## DHQS, 3-dehydroquinate synthase, chloroplastic in Arabidopsis thaliana

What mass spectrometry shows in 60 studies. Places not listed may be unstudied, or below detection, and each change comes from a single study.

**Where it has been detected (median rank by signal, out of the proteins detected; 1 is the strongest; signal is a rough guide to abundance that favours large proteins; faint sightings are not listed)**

leaf epidermis [no. 470 of 3700 (1 study)]
seed [no. 720 of 7800 (1 study)]
cell suspension culture [no. 670 of 4800 (1 study)]
root [no. 750 of 5700 (6 studies, 380 to 2000)]
leaf epidermis (Arabidopsis thaliana with Fusarium graminearum) [no. 610 of 3600 (1 study)]
cultured cells [no. 720 of 3500 (3 studies, 370 to 1200)]
shoot [no. 850 of 4400 (5 studies, 280 to 1700)]
rosette [no. 820 of 3100 (4 studies, 670 to 920)]
seedling [no. 920 of 3900 (20 studies, middle half 670 to 1200)]
leaf [no. 810 of 2500 (15 studies, middle half 740 to 870)]
whole plant [no. 1200 of 4600 (5 studies, 560 to 3000)]
seedling (Arabidopsis thaliana with Actinacidiphila bryophytorum) [no. 1100 of 2400 (1 study)]
dry seed [no. 1300 of 2800 (1 study)]
seedling (Arabidopsis thaliana with Actinacidiphila cocklensis) [no. 1200 of 2400 (1 study)]

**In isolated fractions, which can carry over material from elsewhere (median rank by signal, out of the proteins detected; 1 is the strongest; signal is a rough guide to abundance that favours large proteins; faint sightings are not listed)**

leaf, ammonium sulfate fraction [no. 160 of 1300 (1 study)]
cell suspension culture, soluble fraction [no. 540 of 6000 (1 study)]
leaf, apoplastic fluid [no. 290 of 1300 (1 study)]
hypocotyl, cytosol [no. 460 of 2900 (1 study)]
leaf, chloroplasts [no. 370 of 1400 (1 study)]
cotyledon, soluble fraction [no. 530 of 1800 (1 study)]

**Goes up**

clpc1 mutant vs wild type, in seedlings of Arabidopsis thaliana Col-0: 1.7-fold (n=3)
gun1-101 clpc1 double mutant (20 days) vs wild type (11 days), in seedlings of Arabidopsis thaliana Col-0: 1.8-fold (n=3)
rof1 rof2 double mutant vs wild type, both at 22 °C, in rof1 rof2 double mutant Arabidopsis thaliana seedlings vs wild-type Arabidopsis thaliana seedlings: 1.6-fold (n=3)

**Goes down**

phosphate vs phosphate-starved, in Arabidopsis thaliana suspension cell cultures: 1.8-fold (n=4)
phosphate vs phosphite, in Arabidopsis thaliana suspension cell cultures: 1.6-fold (n=4)